Danio rerio arsh – Arylsulfatase D isoform X1 [A0A8M1RIV1]

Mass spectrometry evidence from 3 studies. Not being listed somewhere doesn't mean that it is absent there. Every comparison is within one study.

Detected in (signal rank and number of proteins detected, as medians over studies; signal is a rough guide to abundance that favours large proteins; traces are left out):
larval trunk; no. 1400 of 5700 (1 study)
liver; no. 2500 of 5200 (1 study)
PAC2 cells; no. 4200 of 6400 (1 study)

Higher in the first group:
day 28 (late stationary phase) vs day 4 (early exponential phase) [zebrafish PAC2 embryonic cell line cultured cells]: 2.6× (n=3)
day 18 (early stationary phase) vs day 7 (mid-exponential phase) [zebrafish PAC2 embryonic cell line cultured cells]: 2.2× (n=3)